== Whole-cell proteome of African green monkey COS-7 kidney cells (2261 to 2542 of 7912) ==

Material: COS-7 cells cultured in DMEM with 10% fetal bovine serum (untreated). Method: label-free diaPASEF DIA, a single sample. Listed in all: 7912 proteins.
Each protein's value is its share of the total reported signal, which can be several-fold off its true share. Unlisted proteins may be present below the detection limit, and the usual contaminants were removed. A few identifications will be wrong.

HMGN1 (High mobility group nucleosome binding domain 1): 74 ppm; ATP6AP1 (ATPase H+ transporting accessory protein 1): 74 ppm; YLPM1 (YLP motif-containing protein 1): 74 ppm; TSG101 (Tumor susceptibility 101): 74 ppm; ADNP (Activity-dependent neuroprotector homeobox protein): 74 ppm; EXOSC5 (Exosome complex component RRP46): 74 ppm; PTGES2 (Prostaglandin E synthase 2): 74 ppm; PYM1 (PYM homolog 1, exon junction complex associated factor): 74 ppm; TRMT10C (tRNA methyltransferase 10 homolog C): 74 ppm; CENPA (Histone H3-like centromeric protein A): 74 ppm; CD81 (Tetraspanin): 74 ppm; MEPCE (RNA methyltransferase): 74 ppm; VAMP8 (Vesicle-associated membrane protein 8): 74 ppm; SPR (Sepiapterin reductase): 73 ppm; SART1 (Spliceosome associated factor 1, recruiter of U4/U6.U5 tri-snRNP): 73 ppm; MINPP1 (Multiple inositol polyphosphate phosphatase 1): 73 ppm; ARHGAP29 (Rho GTPase-activating protein 29): 73 ppm; ANKFY1 (Rabankyrin-5): 73 ppm; ZFPL1 (Zinc finger protein-like 1): 73 ppm; FGD4 (FYVE, RhoGEF and PH domain containing 4): 73 ppm; MRPL4 (Large ribosomal subunit protein uL4m): 73 ppm; GTF2B (Transcription initiation factor IIB): 73 ppm; TRRAP (Transformation/transcription domain associated protein): 73 ppm; TMEM126A (Transmembrane protein 126A): 73 ppm; PCYOX1 (Prenylcysteine oxidase 1): 73 ppm.
PPIL3 (Peptidyl-prolyl cis-trans isomerase): 73 ppm; RBBP9 (B5T-overexpressed gene protein): 73 ppm; FAM83H (Family with sequence similarity 83 member H): 73 ppm; EPS8 (Epidermal growth factor receptor kinase substrate 8): 72 ppm; RFC3 (Replication factor C subunit 3): 72 ppm; UROD (Uroporphyrinogen decarboxylase): 72 ppm; WDR48 (WD repeat-containing protein 48): 72 ppm; AHCYL1 (Adenosylhomocysteinase like 1): 72 ppm; A0A0D9QX21 (Large ribosomal subunit protein uL1m): 72 ppm; NCEH1 (Neutral cholesterol ester hydrolase 1): 72 ppm; TMEM177 (Transmembrane protein 177): 72 ppm; SYNGR1 (Synaptogyrin): 72 ppm; SCCPDH (Saccharopine dehydrogenase-like oxidoreductase): 72 ppm; RSL24D1 (Probable ribosome biogenesis protein RLP24): 72 ppm; CCDC6 (Coiled-coil domain containing 6): 72 ppm; M6PR (Cation-dependent mannose-6-phosphate receptor): 72 ppm; SF3A2 (Splicing factor 3A subunit 2): 72 ppm; EPDR1 (Mammalian ependymin-related protein 1): 72 ppm; GMPR2 (GMP reductase): 72 ppm; APLP2 (Amyloid beta precursor like protein 2): 72 ppm; ACADS (Short-chain specific acyl-CoA dehydrogenase, mitochondrial): 72 ppm; DUSP3 (Dual specificity protein phosphatase): 72 ppm; YIPF4 (Protein YIPF): 72 ppm; CIP2A (Cellular inhibitor of PP2A): 71 ppm; PEF1 (Peflin): 71 ppm.
A0A0D9QXA0 (Protein SDA1): 71 ppm; PTPN13 (Tyrosine-protein phosphatase non-receptor type 13): 71 ppm; NDUFV3 (NADH dehydrogenase [ubiquinone] flavoprotein 3, mitochondrial): 71 ppm; SRC (Tyrosine-protein kinase): 71 ppm; PAPSS2 (3'-phosphoadenosine 5'-phosphosulfate synthase 2): 71 ppm; RSC1A1 (Regulator of solute carriers 1): 71 ppm; PHC2 (Polyhomeotic homolog 2): 71 ppm; BAK1 (Bcl-2 homologous antagonist/killer): 71 ppm; THG1L (tRNA(His) guanylyltransferase): 71 ppm; CPSF2 (Cleavage and polyadenylation specificity factor subunit 2): 71 ppm; XPO7 (Exportin 7): 71 ppm; SCRIB (Protein scribble homolog): 71 ppm; LIN7C (Protein lin-7 homolog): 71 ppm; SCAMP2 (Secretory carrier-associated membrane protein): 71 ppm; USP11 (Ubiquitin carboxyl-terminal hydrolase): 71 ppm; LSM4 (U6 snRNA-associated Sm-like protein LSm4): 71 ppm; PIP5K1A (Phosphatidylinositol-4-phosphate 5-kinase type 1 alpha): 71 ppm; MAVS (Mitochondrial antiviral-signaling protein): 71 ppm; FBXO22 (F-box protein 22): 71 ppm; FRG1 (Protein FRG1): 71 ppm; LMCD1 (LIM and cysteine-rich domains protein 1): 71 ppm; HCCS (Holocytochrome c-type synthase): 71 ppm; QSOX2 (Sulfhydryl oxidase): 71 ppm; SNRPA (U1 small nuclear ribonucleoprotein A): 71 ppm; PIGS (Phosphatidylinositol glycan anchor biosynthesis class S): 71 ppm.
METTL13 (eEF1A lysine and N-terminal methyltransferase): 71 ppm; POLR1A (DNA-directed RNA polymerase subunit): 71 ppm; UBXN7 (UBX domain-containing protein 7): 71 ppm; RBKS (Ribokinase): 71 ppm; NUP98 (Nuclear pore complex protein Nup98-Nup96): 71 ppm; RAB33B (RAB33B, member RAS oncogene family): 70 ppm; BPNT1 (3'(2'),5'-bisphosphate nucleotidase 1): 70 ppm; MAD1L1 (Mitotic spindle assembly checkpoint protein MAD1): 70 ppm; ARFGAP2 (ADP-ribosylation factor GTPase-activating protein 2): 70 ppm; SMNDC1 (Survival of motor neuron-related-splicing factor 30): 70 ppm; SUPT5H (Transcription elongation factor SPT5): 70 ppm; MRPS12 (Small ribosomal subunit protein uS12m): 70 ppm; VPS25 (Vacuolar protein-sorting-associated protein 25): 70 ppm; A0A0D9S1L1 (Ig-like domain-containing protein): 70 ppm; DNAJB4 (DnaJ heat shock protein family (Hsp40) member B4): 70 ppm; PMEPA1 (Prostate transmembrane protein, androgen induced 1): 70 ppm; A0A0D9RC37 (Ribulose-phosphate 3-epimerase): 70 ppm; PFDN5 (Prefoldin subunit 5): 70 ppm; DGKA (Diacylglycerol kinase): 70 ppm; DAG1 (Dystroglycan 1): 70 ppm; FAM32A (Protein FAM32A): 70 ppm; DENR (Density-regulated protein): 70 ppm; FABP3 (Fatty acid binding protein 3): 70 ppm; ANLN (Anillin): 70 ppm; ADISSP (Adipose-secreted signaling protein): 70 ppm.
SEC16A (Protein transport protein sec16): 70 ppm; PTGFRN (Prostaglandin F2 receptor negative regulator): 70 ppm; SEH1L (Nucleoporin SEH1): 70 ppm; LGMN (Legumain): 70 ppm; DNAJC19 (Mitochondrial import inner membrane translocase subunit TIM14): 69 ppm; NUP188 (Nucleoporin NUP188): 69 ppm; FERMT2 (FERM domain containing kindlin 2): 69 ppm; SYMPK (Symplekin): 69 ppm; ZNF593 (Zinc finger protein 593): 69 ppm; HRAS (small monomeric GTPase): 69 ppm; SMC6 (Structural maintenance of chromosomes protein 6): 69 ppm; VPS45 (Vacuolar protein sorting-associated protein 45): 69 ppm; MBD3 (Methyl-CpG binding domain protein 3): 69 ppm; COL4A2 (Collagen type IV alpha 2 chain): 69 ppm; ACAD9 (Complex I assembly factor ACAD9, mitochondrial): 69 ppm; COMMD4 (COMM domain containing 4): 69 ppm; EXOSC10 (Exosome complex component 10): 69 ppm; GTF3C4 (General transcription factor IIIC subunit 4): 69 ppm; DOCK9 (Dedicator of cytokinesis 9): 69 ppm; SPIN1 (Spindlin 1): 69 ppm; KIF3A (Kinesin-like protein): 69 ppm; PIK3C2A (Phosphatidylinositol-4-phosphate 3-kinase catalytic subunit type 2 alpha): 69 ppm; WDR76 (WD repeat-containing protein 76): 69 ppm; GIGYF2 (GRB10 interacting GYF protein 2): 69 ppm; STRN (Striatin): 69 ppm.
ARAP1 (ArfGAP with RhoGAP domain, ankyrin repeat and PH domain 1): 69 ppm; A0A0D9RX45 (Ras-related protein Rab): 69 ppm; NOL10 (Nucleolar protein 10): 69 ppm; RCL1 (RNA 3'-terminal phosphate cyclase-like protein): 69 ppm; KIF22 (Kinesin-like protein): 69 ppm; NDUFA6 (NADH dehydrogenase [ubiquinone] 1 alpha subcomplex subunit 6): 69 ppm; ERC1 (ELKS/RAB6-interacting/CAST family member 1): 69 ppm; ZMYM3 (Zinc finger MYM-type containing 3): 69 ppm; ERI1 (3'-5' exoribonuclease 1): 69 ppm; ADO (2-aminoethanethiol dioxygenase): 69 ppm; MOV10 (RNA helicase): 69 ppm; PC (Pyruvate carboxylase): 68 ppm; VMP1 (Vacuole membrane protein 1): 68 ppm; PON2 (Paraoxonase): 68 ppm; CYSTM1 (Cysteine-rich and transmembrane domain-containing protein 1): 68 ppm; YKT6 (Synaptobrevin homolog YKT6): 68 ppm; HMGCL (Hydroxymethylglutaryl-CoA lyase, mitochondrial): 68 ppm; SIN3A (Paired amphipathic helix protein Sin3a): 68 ppm; CAV2 (Caveolin): 68 ppm; WDR75 (WD repeat-containing protein 75): 68 ppm; RPP30 (Ribonuclease P protein subunit p30): 68 ppm; PPIL4 (Peptidyl-prolyl cis-trans isomerase): 68 ppm; LYPLA2 (palmitoyl-protein hydrolase): 68 ppm; COPE (Coatomer subunit epsilon): 68 ppm; PGM3 (Phosphoacetylglucosamine mutase): 68 ppm.
ARHGEF2 (Rho guanine nucleotide exchange factor 2): 68 ppm; FAT1 (FAT atypical cadherin 1): 68 ppm; STK26 (Serine/threonine-protein kinase 26): 68 ppm; CLINT1 (Clathrin interactor 1): 68 ppm; ALG2 (Alpha-1,3/1,6-mannosyltransferase ALG2): 68 ppm; NCBP3 (Nuclear cap-binding protein subunit 3): 68 ppm; RTCA (RNA 3'-terminal phosphate cyclase): 68 ppm; MCM9 (DNA helicase MCM9): 68 ppm; GYS1 (Glycogen [starch] synthase): 68 ppm; SBDS (Ribosome maturation protein SBDS): 68 ppm; ORC5 (Origin recognition complex subunit 5): 68 ppm; MRPS22 (Mitochondrial ribosomal protein S22): 68 ppm; ALG5 (Dolichyl-phosphate beta-glucosyltransferase): 68 ppm; RBFOX1 (RNA binding protein fox-1 homolog 2): 68 ppm; ACTR10 (Actin-related protein 10): 67 ppm; CWC15 (Spliceosome-associated protein CWC15 homolog): 67 ppm; THUMPD1 (THUMP domain-containing protein 1): 67 ppm; A0A0D9S1X2 (Uncharacterized protein): 67 ppm; PLBD2 (Phospholipase B-like): 67 ppm; PTPMT1 (Phosphatidylglycerophosphatase and protein-tyrosine phosphatase 1): 67 ppm; RRAGB (Ras-related GTP-binding protein): 67 ppm; C19orf25 (Chromosome 19 open reading frame 25): 67 ppm; GOLGA7 (Golgin subfamily A member 7): 67 ppm; PPP3CB (Serine/threonine-protein phosphatase): 67 ppm; MRPS15 (Small ribosomal subunit protein uS15m): 67 ppm.
GTF2E1 (General transcription factor IIE subunit 1): 67 ppm; ANKRD17 (Ankyrin repeat domain-containing protein 17): 67 ppm; GMPPB (mannose-1-phosphate guanylyltransferase): 67 ppm; OSBPL8 (Oxysterol-binding protein): 67 ppm; MPHOSPH8 (M-phase phosphoprotein 8): 67 ppm; SUPT20H (SPT20 homolog, SAGA complex component): 67 ppm; PARP3 (Poly [ADP-ribose] polymerase): 67 ppm; KCTD12 (Potassium channel tetramerization domain containing 12): 67 ppm; TBL1XR1 (F-box-like/WD repeat-containing protein TBL1XR1): 67 ppm; CDC123 (Translation initiation factor eIF2 assembly protein): 67 ppm; ATXN7L3B (Ataxin 7 like 3B): 67 ppm; PDLIM1 (PDZ and LIM domain 1): 67 ppm; BTF3L4 (Transcription factor BTF3): 67 ppm; HGH1 (Protein HGH1 homolog): 67 ppm; MPST (Sulfurtransferase): 67 ppm; ZNF638 (Zinc finger protein 638): 67 ppm; MRPS33 (Small ribosomal subunit protein mS33): 67 ppm; HARS2 (histidine--tRNA ligase): 67 ppm; ZNF629 (Zinc finger protein 629): 67 ppm; A0A0D9S8X0 (cyclin-dependent kinase): 67 ppm; NUP58 (Nucleoporin 58): 67 ppm; A0A0D9R843 (Large ribosomal subunit protein mL45): 67 ppm; SYNE1 (Nesprin-1): 67 ppm; MAP2K1 (Dual specificity mitogen-activated protein kinase kinase 1): 67 ppm; UBE2O ((E3-independent) E2 ubiquitin-conjugating enzyme): 67 ppm.
TOR1AIP2 (Torsin 1A interacting protein 2): 67 ppm; LRWD1 (Leucine-rich repeat and WD repeat-containing protein 1): 67 ppm; ORC6 (Origin recognition complex subunit 6): 67 ppm; SRPRA (Signal recognition particle receptor subunit alpha): 67 ppm; A0A0D9SBS4 (Small ribosomal subunit protein mS40): 67 ppm; TRIP6 (Thyroid hormone receptor interactor 6): 67 ppm; TOR1B (Torsin): 67 ppm; GPHN (Gephyrin): 67 ppm; SCAMP1 (Secretory carrier-associated membrane protein): 67 ppm; RP2 (Protein XRP2): 67 ppm; TMEM160 (Transmembrane protein 160): 67 ppm; MMUT (Methylmalonyl-CoA mutase, mitochondrial): 67 ppm; SHROOM2 (Shroom family member 2): 66 ppm; GSR (glutathione-disulfide reductase): 66 ppm; UBA3 (NEDD8-activating enzyme E1 catalytic subunit): 66 ppm; DOCK7 (Dedicator of cytokinesis 7): 66 ppm; TMUB1 (Transmembrane and ubiquitin-like domain-containing protein 1): 66 ppm; CMTR1 (Cap-specific mRNA (nucleoside-2'-O-)-methyltransferase 1): 66 ppm; TRMT1 (tRNA (guanine(26)-N(2))-dimethyltransferase): 66 ppm; ARMC1 (Armadillo repeat-containing protein 1): 66 ppm; RNMT (mRNA cap guanine-N(7) methyltransferase): 66 ppm; PHF2 (PHD finger protein 2): 66 ppm; SPARC (SPARC): 66 ppm; NSD2 (Histone-lysine N-methyltransferase NSD2): 66 ppm; TFAP2A (Transcription factor AP-2 alpha): 66 ppm.
ABI1 (Abl interactor 1): 66 ppm; NT5C3A (5'-nucleotidase): 66 ppm; PPP4R1 (Serine/threonine-protein phosphatase 4 regulatory subunit 1): 66 ppm; CPOX (Oxygen-dependent coproporphyrinogen-III oxidase, mitochondrial): 66 ppm; CRIM1 (Cysteine-rich motor neuron 1 protein): 66 ppm; TFG (Trafficking from ER to golgi regulator): 66 ppm; TCEAL4 (Transcription elongation factor A like 4): 66 ppm; A0A0D9QWT9 (BRCA2 and CDKN1A-interacting protein): 66 ppm; ZDHHC20 (Palmitoyltransferase): 66 ppm; NDUFAF4 (NADH dehydrogenase [ubiquinone] 1 alpha subcomplex assembly factor 4): 66 ppm; IRF2BPL (Interferon regulatory factor 2 binding protein like): 66 ppm; PPP2R1B (Protein phosphatase 2 scaffold subunit Abeta): 66 ppm; POLR3A (DNA-directed RNA polymerase subunit): 66 ppm; NUP37 (Nucleoporin Nup37): 66 ppm; CTR9 (RNA polymerase-associated protein CTR9 homolog): 66 ppm; CAPN7 (Calpain-7): 66 ppm; RAB11FIP2 (Rab11 family-interacting protein 2): 66 ppm; A0A0D9R8Q0 (Discs large MAGUK scaffold protein 1): 66 ppm; STIM1 (Stromal interaction molecule 1): 66 ppm; VPS4A (vesicle-fusing ATPase): 66 ppm; ZC3H15 (Zinc finger CCCH domain-containing protein 15): 66 ppm; ZNF512 (Zinc finger protein 512): 66 ppm; TPRKB (EKC/KEOPS complex subunit TPRKB): 65 ppm; POLR3C (DNA-directed RNA polymerase III subunit RPC3): 65 ppm; C7orf50 (Chromosome 7 open reading frame 50): 65 ppm.
NEU1 (Sialidase-1): 65 ppm; TFCP2 (Transcription factor CP2): 65 ppm; DDX20 (Probable ATP-dependent RNA helicase DDX20): 65 ppm; RBM19 (Probable RNA-binding protein 19): 65 ppm; BST1 (ADP-ribosyl cyclase/cyclic ADP-ribose hydrolase): 65 ppm; RBM12B (RNA-binding protein 12B): 65 ppm; IDH3G (Isocitrate dehydrogenase): 65 ppm; LPCAT4 (Lysophosphatidylcholine acyltransferase 4): 65 ppm; RILPL1 (RILP-like protein 1): 65 ppm; RPS6KA1 (Ribosomal protein S6 kinase): 65 ppm; LSM1 (U6 snRNA-associated Sm-like protein LSm1): 65 ppm; SSU72 (RNA polymerase II subunit A C-terminal domain phosphatase SSU72): 65 ppm; PLXNB2 (Plexin-B2): 65 ppm; NOC3L (Nucleolar complex protein 3 homolog): 65 ppm; ZNF787 (Zinc finger protein 787): 65 ppm; DDAH1 (Dimethylarginine dimethylaminohydrolase 1): 65 ppm; KIAA2013 (KIAA2013): 65 ppm; ATG3 (Ubiquitin-like-conjugating enzyme ATG3): 65 ppm; SNX8 (Sorting nexin-8): 65 ppm; CDK7 (Cyclin-dependent kinase 7): 65 ppm; AMPD2 (AMP deaminase): 65 ppm; A0A0D9SC11 (TATA-box binding protein associated factor 9): 65 ppm; SH3PXD2B (SH3 and PX domain-containing protein 2B): 65 ppm; SCO2 (Synthesis of cytochrome C oxidase 2): 65 ppm; CDS2 (Phosphatidate cytidylyltransferase): 64 ppm.
A0A0D9SAY1 (Mitochondrial ribosomal protein S36): 64 ppm; CEMIP2 (hyaluronoglucosaminidase): 64 ppm; MRPS25 (Small ribosomal subunit protein mS25): 64 ppm; BNIP1 (BCL2 interacting protein 1): 64 ppm; KIF1A (plus-end-directed kinesin ATPase): 64 ppm; DUSP11 (RNA/RNP complex-1-interacting phosphatase): 64 ppm; MCCC1 (Methylcrotonoyl-CoA carboxylase subunit alpha, mitochondrial): 64 ppm.